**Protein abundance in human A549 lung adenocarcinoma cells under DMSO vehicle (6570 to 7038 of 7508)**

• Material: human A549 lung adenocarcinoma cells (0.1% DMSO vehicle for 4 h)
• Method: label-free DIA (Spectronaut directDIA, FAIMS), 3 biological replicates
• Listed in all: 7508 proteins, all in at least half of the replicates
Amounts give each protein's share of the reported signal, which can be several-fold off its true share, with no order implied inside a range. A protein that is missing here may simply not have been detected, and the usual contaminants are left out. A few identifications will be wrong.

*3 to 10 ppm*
• ABHD5 1-acylglycerol-3-phosphate O-acyltransferase ABHD5
• ADAM15 Disintegrin and metalloproteinase domain-containing protein 15
• ADCK5 Uncharacterized aarF domain-containing protein kinase 5
• ADGRG1 Adhesion G-protein coupled receptor G1
• AKT3 RAC-gamma serine/threonine-protein kinase
• ALG10/ALG10B Dol-P-Glc:Glc(2)Man(9)GlcNAc(2)-PP-Dol alpha-1,2-glucosyltransferase
• ALG3 Dol-P-Man:Man(5)GlcNAc(2)-PP-Dol alpha-1,3-mannosyltransferase
• ALKBH1 Nucleic acid dioxygenase ALKBH1
• ARFGEF3 Brefeldin A-inhibited guanine nucleotide-exchange protein 3
• AS3MT Arsenite methyltransferase
• ASDURF ASNSD1 upstream open reading frame protein
• ATP8B1 Phospholipid-transporting ATPase IC
• BAG4 BAG family molecular chaperone regulator 4
• BBS7 BBSome complex member BBS7
• BCL2L11 Bcl-2-like protein 11
• BTBD8 BTB/POZ domain-containing protein 8
• BTBD9 BTB/POZ domain-containing protein 9
• BUB1 Mitotic checkpoint serine/threonine-protein kinase BUB1
• C1orf50 Uncharacterized protein C1orf50
• C6orf47 Uncharacterized protein C6orf47
• CABIN1 Calcineurin-binding protein cabin-1
• CACNB3 Voltage-dependent L-type calcium channel subunit beta-3
• CAMKMT Calmodulin-lysine N-methyltransferase
• CDC42EP2 Cdc42 effector protein 2
• CENPU Centromere protein U
• CEP78 Centrosomal protein of 78 kDa
• CEP85 Centrosomal protein of 85 kDa
• CFAP97 Cilia- and flagella-associated protein 97
• CHEK2 Serine/threonine-protein kinase Chk2
• CHTF8 Chromosome transmission fidelity protein 8 homolog
• CKAP2L Cytoskeleton-associated protein 2-like
• CLIC3 Chloride intracellular channel protein 3
• CLK4 Dual specificity protein kinase CLK4
• CNOT6 CCR4-NOT transcription complex subunit 6
• CRYAB Alpha-crystallin B chain
• CUL9 Cullin-9
• CYTH3 Cytohesin-3
• DAG1 Dystroglycan 1
• DCLK2 Serine/threonine-protein kinase DCLK2
• DCP2 m7GpppN-mRNA hydrolase
• DDR1 Epithelial discoidin domain-containing receptor 1
• DDX11L8 Putative ATP-dependent DNA helicase DDX11-like protein 8
• DEF8 Differentially expressed in FDCP 8 homolog
• DHRS2 Dehydrogenase/reductase SDR family member 2, mitochondrial
• DHX58 ATP-dependent RNA helicase DHX58
• DOK4 Docking protein 4
• DSCC1 Sister chromatid cohesion protein DCC1
• DTD1 D-aminoacyl-tRNA deacylase 1
• DTL Denticleless protein homolog
• DUSP14 Dual specificity protein phosphatase 14
• EDEM2 ER degradation-enhancing alpha-mannosidase-like protein 2
• EEF2KMT Protein-lysine N-methyltransferase EEF2KMT
• EEPD1 Endonuclease/exonuclease/phosphatase family domain-containing protein 1
• ELOVL1 Very long chain fatty acid elongase 1
• EPB41L4B Band 4.1-like protein 4B
• EXT1 Exostosin-1
• FAM117B Protein FAM117B
• FBN2 Fibrillin-2
• FBXL15 F-box/LRR-repeat protein 15
• FBXL17 F-box/LRR-repeat protein 17
• FBXO9 F-box only protein 9
• FGFR1OP2 FGFR1 oncogene partner 2
• FICD Protein adenylyltransferase FICD
• FIZ1 Flt3-interacting zinc finger protein 1
• FLRT3 Leucine-rich repeat transmembrane protein FLRT3
• FOXA2 Hepatocyte nuclear factor 3-beta
• FRA10AC1 Protein FRA10AC1
• GASK1B Golgi-associated kinase 1B
• GMNN Geminin
• GPT2 Alanine aminotransferase 2
• GPX4 Phospholipid hydroperoxide glutathione peroxidase GPX4
• GRK6 G protein-coupled receptor kinase 6
• GSTM4 Glutathione S-transferase Mu 4
• GTF2H1 General transcription factor IIH subunit 1
• GTPBP2 GTP-binding protein 2
• GTSE1 G2 and S phase-expressed protein 1
• HSPG2 Basement membrane-specific heparan sulfate proteoglycan core protein
• HTRA1 Serine protease HTRA1
• IFIT5 Interferon-induced protein with tetratricopeptide repeats 5
• IFT57 Intraflagellar transport protein 57 homolog
• INO80B INO80 complex subunit B
• IQCJ-SCHIP1/SCHIP1 IQCJ-SCHIP1 readthrough transcript protein
• KAT5 Histone acetyltransferase KAT5
• KAT6A Histone acetyltransferase KAT6A
• KBTBD11 Kelch repeat and BTB domain-containing protein 11
• KCTD13 BTB/POZ domain-containing adapter for CUL3-mediated RhoA degradation protein 1
• KIAA0930 Uncharacterized protein KIAA0930
• KLHDC10 Kelch domain-containing protein 10
• KLHL25 Kelch-like protein 25
• KNL1 Outer kinetochore KNL1 complex subunit KNL1
• LCORL Ligand-dependent nuclear receptor corepressor-like protein
• LDB1 LIM domain-binding protein 1
• LIPE Hormone-sensitive lipase
• MAP9 Microtubule-associated protein 9
• MCOLN1 Mucolipin-1
• MCRS1 Microspherule protein 1
• MEN1 Menin
• MEX3D RNA-binding protein MEX3D
• MRGBP MRG/MORF4L-binding protein
• MRTFA Myocardin-related transcription factor A
• MT-CO1 Cytochrome c oxidase subunit 1
• MT1X Metallothionein-1X
• MTFR2 Mitochondrial fission regulator 2
• MYO5B Unconventional myosin-Vb
• MYPN Myopalladin
• NAT9 Alpha/beta-tubulin-N-acetyltransferase 9
• NDRG4 Protein NDRG4
• NEK3 Serine/threonine-protein kinase Nek3
• NEXN Nexilin
• NFIA Nuclear factor 1 A-type
• NFKBIE NF-kappa-B inhibitor epsilon
• NFRKB Nuclear factor related to kappa-B-binding protein
• NHSL1 NHS-like protein 1
• NOS1 Nitric oxide synthase 1
• NPTX1 Neuronal pentraxin-1
• NR2C2 Nuclear receptor subfamily 2 group C member 2
• NUDT8 Mitochondrial coenzyme A diphosphatase NUDT8
• OSBPL1A Oxysterol-binding protein-related protein 1
• OSTM1 Osteopetrosis-associated transmembrane protein 1
• PEAK1 Inactive tyrosine-protein kinase PEAK1
• PHF8 Histone lysine demethylase PHF8
• PKMYT1 Membrane-associated tyrosine- and threonine-specific cdc2-inhibitory kinase
• PLEKHF1 Pleckstrin homology domain-containing family F member 1
• PLEKHJ1 Pleckstrin homology domain-containing family J member 1
• PLEKHM2 Pleckstrin homology domain-containing family M member 2
• PLSCR4 Phospholipid scramblase 4
• PMS1 PMS1 protein homolog 1
• POLE2 DNA polymerase epsilon subunit 2
• PPP1R37 Protein phosphatase 1 regulatory subunit 37
• PPP2CB Serine/threonine-protein phosphatase 2A catalytic subunit beta isoform
• PREPL Prolyl endopeptidase-like
• PRMT9 Protein arginine N-methyltransferase 9
• PRXL2C Peroxiredoxin-like 2C
• PTP4A1 Protein tyrosine phosphatase type IVA 1
• QSER1 Glutamine and serine-rich protein 1
• R3HDM2 R3H domain-containing protein 2
• RAD51AP1 RAD51-associated protein 1
• RASSF8 Ras association domain-containing protein 8
• RBPJ Recombining binding protein suppressor of hairless
• RELL1 RELT-like protein 1
• REX1BD Required for excision 1-B domain-containing protein
• RIN3 Ras and Rab interactor 3
• RMDN2 Regulator of microtubule dynamics protein 2
• RND1 Rho-related GTP-binding protein Rho6
• RNF141 RING finger protein 141
• RSPRY1 RING finger and SPRY domain-containing protein 1
• SCAI Protein SCAI
• SERPINE2 Glia-derived nexin
• SESTD1 SEC14 domain and spectrin repeat-containing protein 1
• SFMBT2 Scm-like with four MBT domains protein 2
• SH3PXD2A SH3 and PX domain-containing protein 2A
• SHQ1 Protein SHQ1 homolog
• SIK1 Serine/threonine-protein kinase SIK1
• SIPA1L1 Signal-induced proliferation-associated 1-like protein 1
• SLC20A2 Sodium-dependent phosphate transporter 2
• SLC25A25 Mitochondrial adenyl nucleotide antiporter SLC25A25
• SLC27A1 Long-chain fatty acid transport protein 1
• SLC35B4 Nucleotide sugar transporter SLC35B4
• SLC39A3 Zinc transporter ZIP3
• SLC47A1 Multidrug and toxin extrusion protein 1
• SLC6A15 Sodium-dependent neutral amino acid transporter B(0)AT2
• SLC7A2 Cationic amino acid transporter 2
• SMOC1 SPARC-related modular calcium-binding protein 1
• SPHK2 Sphingosine kinase 2
• SPTA1 Spectrin alpha chain, erythrocytic 1
• ST3GAL2 CMP-N-acetylneuraminate-beta-galactosamide-alpha-2,3-sialyltransferase 2
• STX7 Syntaxin-7
• SUFU Suppressor of fused homolog
• SUV39H1 Histone-lysine N-methyltransferase SUV39H1
• SYNC Syncoilin
• SYT13 Synaptotagmin-13
• TAFAZZIN Tafazzin
• TANK TRAF family member-associated NF-kappa-B activator
• TAPBPL Tapasin-related protein
• TEX30 Testis-expressed protein 30
• THBD Thrombomodulin
• TIMM10B Mitochondrial import inner membrane translocase subunit Tim10 B
• TIMM9 Mitochondrial import inner membrane translocase subunit Tim9
• TLK1 Serine/threonine-protein kinase tousled-like 1
• TLK2 Serine/threonine-protein kinase tousled-like 2
• TMEM237 Transmembrane protein 237
• TMEM41B Transmembrane protein 41B
• TMEM87B Transmembrane protein 87B
• TMEM94 Transmembrane protein 94
• TNFAIP8 Tumor necrosis factor alpha-induced protein 8
• TNFRSF12A Tumor necrosis factor receptor superfamily member 12A
• TRAF3IP2 E3 ubiquitin ligase TRAF3IP2
• TRAF5 TNF receptor-associated factor 5
• TRPC4AP Short transient receptor potential channel 4-associated protein
• TXNDC11 Thioredoxin domain-containing protein 11
• UBL7 Ubiquitin-like protein 7
• VARS2 Valine--tRNA ligase, mitochondrial
• VPS13D Intermembrane lipid transfer protein VPS13D
• WDR25 WD repeat-containing protein 25
• WRAP73 WD repeat-containing protein WRAP73
• XDH Xanthine dehydrogenase/oxidase
• ZFAND2B AN1-type zinc finger protein 2B
• ZMYM4 Zinc finger MYM-type protein 4
• ZNF646 Zinc finger protein 646
• ZNF687 Zinc finger protein 687

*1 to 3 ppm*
• ABHD13 Protein ABHD13
• ACCS 1-aminocyclopropane-1-carboxylate synthase-like protein 1
• ADGRL2 Adhesion G protein-coupled receptor L2
• ADPRH ADP-ribosylhydrolase ARH1
• AGGF1 Angiogenic factor with G patch and FHA domains 1
• AHDC1 Transcription factor Gibbin
• ANGEL1 Protein angel homolog 1
• ANKRD10 Ankyrin repeat domain-containing protein 10
• ANO8 Anoctamin-8
• APEX2 DNA-(apurinic or apyrimidinic site) endonuclease 2
• APPBP2 Amyloid protein-binding protein 2
• ARAP3 Arf-GAP with Rho-GAP domain, ANK repeat and PH domain-containing protein 3
• BBS2 BBSome complex member BBS2
• BBS4 BBSome complex member BBS4
• BCAS1 Breast carcinoma-amplified sequence 1
• BCO1 Beta,beta-carotene 15,15'-dioxygenase
• BDP1 Transcription factor TFIIIB component B'' homolog
• BLOC1S5 Biogenesis of lysosome-related organelles complex 1 subunit 5
• BNIP3 BCL2/adenovirus E1B 19 kDa protein-interacting protein 3
• BOK Bcl-2-related ovarian killer protein
• BRMS1L Breast cancer metastasis-suppressor 1-like protein
• BTD Biotinidase
• BUB1B Mitotic checkpoint serine/threonine-protein kinase BUB1 beta
• CARD10 Caspase recruitment domain-containing protein 10
• CCDC102B Coiled-coil domain-containing protein 102B
• CCDC117 Coiled-coil domain-containing protein 117
• CCDC186 Coiled-coil domain-containing protein 186
• CCDC85C Coiled-coil domain-containing protein 85C
• CD274 Programmed cell death 1 ligand 1
• CD68 Macrosialin
• CDC6 Cell division control protein 6 homolog
• CENPP Centromere protein P
• CEP112 Centrosomal protein of 112 kDa
• CEP135 Centrosomal protein of 135 kDa
• CEP290 Centrosomal protein of 290 kDa
• CEP76 Centrosomal protein of 76 kDa
• CEPT1 Choline/ethanolaminephosphotransferase 1
• CFAP91 Cilia- and flagella-associated protein 91
• CFLAR CASP8 and FADD-like apoptosis regulator
• CHST11 Carbohydrate sulfotransferase 11
• CNOT8 CCR4-NOT transcription complex subunit 8
• CNPY4 Protein canopy homolog 4
• CNTROB Centrobin
• COA4 Cytochrome c oxidase assembly factor 4 homolog, mitochondrial
• COBLL1 Cordon-bleu protein-like 1
• COCH Cochlin
• COL6A1 Collagen alpha-1(VI) chain
• COQ10B Coenzyme Q-binding protein COQ10 homolog B, mitochondrial
• COX18 Cytochrome c oxidase assembly protein COX18, mitochondrial
• CPA4 Carboxypeptidase A4
• CRY1 Cryptochrome-1
• CUEDC2 CUE domain-containing protein 2
• DENND11 DENN domain-containing protein 11
• DFFB DNA fragmentation factor subunit beta
• DGAT1 Diacylglycerol O-acyltransferase 1
• DGKQ Diacylglycerol kinase theta
• DKK1 Dickkopf-related protein 1
• DLG3 Disks large homolog 3
• DNAAF3 Dynein axonemal assembly factor 3
• DNAJB9 DnaJ homolog subfamily B member 9
• DOCK6 Dedicator of cytokinesis protein 6
• DOP1B Protein DOP1B
• DTD2 D-aminoacyl-tRNA deacylase 2
• DZIP3 E3 ubiquitin-protein ligase DZIP3
• EAF1 ELL-associated factor 1
• ECM1 Extracellular matrix protein 1
• ELF2 ETS-related transcription factor Elf-2
• ENTPD4 Ectonucleoside triphosphate diphosphohydrolase 4
• ENTPD7 Ectonucleoside triphosphate diphosphohydrolase 7
• EPC1 Enhancer of polycomb homolog 1
• ERN1 Serine/threonine-protein kinase/endoribonuclease IRE1
• EVI5 Ecotropic viral integration site 5 protein homolog
• EYA4 Protein phosphatase EYA4
• FASTK Fas-activated serine/threonine kinase
• FBLN1 Fibulin-1
• FBXL2 F-box/LRR-repeat protein 2
• FBXO3 F-box only protein 3
• FBXO42 F-box only protein 42
• FBXW2 F-box/WD repeat-containing protein 2
• FBXW4 F-box/WD repeat-containing protein 4
• FCSK L-fucose kinase
• FIS1 Mitochondrial fission 1 protein
• FMN1 Formin-1
• FSIP2 Fibrous sheath-interacting protein 2
• GAS6 Growth arrest-specific protein 6
• GGT7 Glutathione hydrolase 7
• GPC1 Glypican-1
• GPS2 G protein pathway suppressor 2
• GSE1 Genetic suppressor element 1
• GTF2A2 Transcription initiation factor IIA subunit 2
• HACD1 Very-long-chain (3R)-3-hydroxyacyl-CoA dehydratase 1
• HDAC8 Histone deacetylase 8
• HECW2 E3 ubiquitin-protein ligase HECW2
• HERC6 Probable E3 ubiquitin-protein ligase HERC6
• HEXD Hexosaminidase D
• HJURP Holliday junction recognition protein
• HK2 Hexokinase-2
• HMG20B SWI/SNF-related matrix-associated actin-dependent regulator of chromatin subfamily E member 1-related
• HMGCR 3-hydroxy-3-methylglutaryl-coenzyme A reductase
• HMGN5 High mobility group nucleosome-binding domain-containing protein 5
• HPS4 BLOC-3 complex member HPS4
• HSD17B8 (3R)-3-hydroxyacyl-CoA dehydrogenase
• HYKK Hydroxylysine kinase
• IFT88 Intraflagellar transport protein 88 homolog
• IL4R Interleukin-4 receptor subunit alpha
• ITPRIPL2 Inositol 1,4,5-trisphosphate receptor-interacting protein-like 2
• KATNBL1 KATNB1-like protein 1
• KIF3C Kinesin-like protein KIF3C
• KLHL20 Kelch-like protein 20
• KLHL22 Kelch-like protein 22
• KRIT1 Krev interaction trapped protein 1
• LAGE3 EKC/KEOPS complex subunit LAGE3
• LIN54 Protein lin-54 homolog
• LRCH4 Leucine-rich repeat and calponin homology domain-containing protein 4
• LRIF1 Ligand-dependent nuclear receptor-interacting factor 1
• LSM12 Protein LSM12
• MAGI1 Membrane-associated guanylate kinase, WW and PDZ domain-containing protein 1
• MANBA Beta-mannosidase
• MAPKAPK5 MAP kinase-activated protein kinase 5
• MARVELD2 MARVEL domain-containing protein 2
• MAST2 Microtubule-associated serine/threonine-protein kinase 2
• MBD1 Methyl-CpG-binding domain protein 1
• MBTPS1 Membrane-bound transcription factor site-1 protease
• MEGF9 Multiple epidermal growth factor-like domains protein 9
• MND1 Meiotic nuclear division protein 1 homolog
• MNT Max-binding protein MNT
• MOSPD1 Motile sperm domain-containing protein 1
• MPLKIP M-phase-specific PLK1-interacting protein
• MSL3 MSL complex subunit 3
• MST1R Macrophage-stimulating protein receptor
• MTRF1L Peptide chain release factor 1-like, mitochondrial
• NAA60 N-alpha-acetyltransferase 60
• NAAA N-acylethanolamine-hydrolyzing acid amidase
• NAXD ATP-dependent (S)-NAD(P)H-hydrate dehydratase
• NCALD Neurocalcin-delta
• NCAPH2 Condensin-2 complex subunit H2
• NCOA2 Nuclear receptor coactivator 2
• NEK4 Serine/threonine-protein kinase Nek4
• NFATC3 Nuclear factor of activated T-cells, cytoplasmic 3
• NHLRC3 NHL repeat-containing protein 3
• NOCT Nocturnin
• NPRL3 GATOR1 complex protein NPRL3
• NUDT14 Uridine diphosphate glucose pyrophosphatase NUDT14
• NUDT7 Peroxisomal coenzyme A diphosphatase NUDT7
• NUF2 Kinetochore protein Nuf2
• OFD1 Centriole and centriolar satellite protein OFD1
• OMA1 Metalloendopeptidase OMA1, mitochondrial
• OPHN1 Oligophrenin-1
• OPN3 Opsin-3
• PALD1 Paladin
• PANX1 Pannexin-1
• PBX1 Pre-B-cell leukemia transcription factor 1
• PDE4B 3',5'-cyclic-AMP phosphodiesterase 4B
• PFDN4 Prefoldin subunit 4
• PHF20L1 PHD finger protein 20-like protein 1
• PHF21A PHD finger protein 21A
• PHLPP2 PH domain leucine-rich repeat-containing protein phosphatase 2
• PICK1 PRKCA-binding protein
• PIMREG Protein PIMREG
• PNMA1 Paraneoplastic antigen Ma1
• POC5 Centrosomal protein POC5
• POLR1H DNA-directed RNA polymerase I subunit RPA12
• POM121 Nuclear envelope pore membrane protein POM 121
• PPP1R16A Protein phosphatase 1 regulatory subunit 16A
• PPP2R3A Serine/threonine-protein phosphatase 2A regulatory subunit B'' subunit alpha
• PRDX2 Peroxiredoxin-2
• PROS1 Vitamin K-dependent protein S
• PTOV1 Prostate tumor-overexpressed gene 1 protein
• PTPN14 Tyrosine-protein phosphatase non-receptor type 14
• PXMP2 Peroxisomal membrane protein 2
• QPCT Glutaminyl-peptide cyclotransferase
• RABEP2 Rab GTPase-binding effector protein 2
• RAD21L1 Double-strand-break repair protein rad21-like protein 1
• RALBP1 RalA-binding protein 1
• RALGAPA2 Ral GTPase-activating protein subunit alpha-2
• RASEF Ras and EF-hand domain-containing protein
• RBL2 Retinoblastoma-like protein 2
• RHBDD2 Rhomboid domain-containing protein 2
• RIN2 Ras and Rab interactor 2
• RLF Zinc finger protein Rlf
• RMND5A E3 ubiquitin-protein transferase RMND5A
• RNF115 E3 ubiquitin-protein ligase RNF115
• RNF41 E3 ubiquitin-protein ligase NRDP1
• ROGDI Protein rogdi homolog
• RPGR X-linked retinitis pigmentosa GTPase regulator
• RPS6KA4 Ribosomal protein S6 kinase alpha-4
• RTEL1 Regulator of telomere elongation helicase 1
• RTTN Rotatin
• RXRA Retinoic acid receptor RXR-alpha
• SAMD1 Sterile alpha motif domain-containing protein 1
• SASS6 Spindle assembly abnormal protein 6 homolog
• SEC61A2 Protein transport protein Sec61 subunit alpha isoform 2
• SEMA3A Semaphorin-3A
• SESN1 Sestrin-1
• SETD1B Histone-lysine N-methyltransferase SETD1B
• SH2B1 SH2B adapter protein 1
• SH2D3A SH2 domain-containing protein 3A
• SINHCAF SIN3-HDAC complex-associated factor
• SKA3 Spindle and kinetochore-associated protein 3
• SLBP Histone RNA hairpin-binding protein
• SLC12A6 Solute carrier family 12 member 6
• SLC16A4 Monocarboxylate transporter 5
• SLC25A17 Peroxisomal membrane protein PMP34
• SLC30A9 Proton-coupled zinc antiporter SLC30A9, mitochondrial
• SLC39A11 Zinc transporter ZIP11
• SLC41A3 Solute carrier family 41 member 3
• SLC44A2 Choline transporter-like protein 2
• SLC45A4 Solute carrier family 45 member 4
• SLC4A4 Electrogenic sodium bicarbonate cotransporter 1
• SLX4 Structure-specific endonuclease subunit SLX4
• SMPD2 Sphingomyelin phosphodiesterase 2
• SNX16 Sorting nexin-16
• SPATA2 Spermatogenesis-associated protein 2
• SPC24 Kinetochore protein Spc24
• ST3GAL1 CMP-N-acetylneuraminate-beta-galactosamide-alpha-2,3-sialyltransferase 1
• STAB1 Stabilin-1
• STON2 Stonin-2
• STXBP6 Syntaxin-binding protein 6
• SUPT7L STAGA complex 65 subunit gamma
• TAF12 Transcription initiation factor TFIID subunit 12
• TBC1D25 TBC1 domain family member 25
• TBX18 T-box transcription factor TBX18
• TEC Tyrosine-protein kinase Tec
• TEDC2 Tubulin epsilon and delta complex protein 2
• TLCD4 TLC domain-containing protein 4
• TMEM102 Transmembrane protein 102
• TMEM132A Transmembrane protein 132A
• TMEM243 Transmembrane protein 243
• TMEM41A Transmembrane protein 41A
• TMPPE Transmembrane protein with metallophosphoesterase domain
• TNIP2 TNFAIP3-interacting protein 2
• TNKS Poly [ADP-ribose] polymerase tankyrase-1
• TNS2 Tensin-2
• TPRN Taperin
• TRIM7 E3 ubiquitin-protein ligase TRIM7
• TRMT10A tRNA methyltransferase 10 homolog A
• TRMT13 tRNA:m(4)X modification enzyme TRM13 homolog
• TRMT2B tRNA (uracil-5-)-methyltransferase homolog B
• TSPYL2 Testis-specific Y-encoded-like protein 2
• TTC7B Tetratricopeptide repeat protein 7B
• TTC9 Tetratricopeptide repeat protein 9A
• TTF1 Transcription termination factor 1
• TUFT1 Tuftelin
• UBE2Q2 Ubiquitin-conjugating enzyme E2 Q2
• UBE3D E3 ubiquitin-protein ligase E3D
• UBOX5 RING finger protein 37
• UQCC5 Ubiquinol-cytochrome c reductase complex assembly factor 5
• USF2 Upstream stimulatory factor 2
• USP6NL USP6 N-terminal-like protein
• VEZF1 Vascular endothelial zinc finger 1
• WDFY2 WD repeat and FYVE domain-containing protein 2
• WDR24 GATOR2 complex protein WDR24
• WDR47 WD repeat-containing protein 47
• WHAMM WASP homolog-associated protein with actin, membranes and microtubules
• XRCC3 DNA repair protein XRCC3
• YIPF2 Protein YIPF2
• YJU2B Probable splicing factor YJU2B
• ZBTB40 Zinc finger and BTB domain-containing protein 40
• ZDHHC24 Probable palmitoyltransferase ZDHHC24
• ZDHHC3 Palmitoyltransferase ZDHHC3
• ZHX2 Zinc fingers and homeoboxes protein 2
• ZMAT5 Zinc finger matrin-type protein 5
• ZMYM1 Zinc finger MYM-type protein 1
• ZNF346 Zinc finger protein 346
• ZNF385A Zinc finger protein 385A
• ZNF507 Zinc finger protein 507
• ZNF732/ZNF519 Zinc finger protein 732
• ZNF830 Zinc finger protein 830
• ZSCAN21 Zinc finger and SCAN domain-containing protein 21